**Plasmodium berghei PBANKA_1232200 (FACT complex subunit SPT16)**

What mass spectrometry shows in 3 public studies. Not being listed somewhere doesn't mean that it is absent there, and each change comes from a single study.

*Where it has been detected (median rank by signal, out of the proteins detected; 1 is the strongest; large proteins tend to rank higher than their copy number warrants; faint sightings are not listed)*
schizonts [rank 100 of 1800 (1 study)]
zygotes [rank 270 of 1200 (1 study)]

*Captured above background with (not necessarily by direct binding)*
anti-RFP pull-downs from Plasmodium berghei ANKA gametocytes | mCherry-PP1c pull-down vs wild-type control pull-down | 2.3-fold (n=5)
anti-RFP pull-downs from Plasmodium berghei ANKA schizonts | mCherry-PP1c pull-down vs wild-type control pull-down | 2.1-fold (n=5)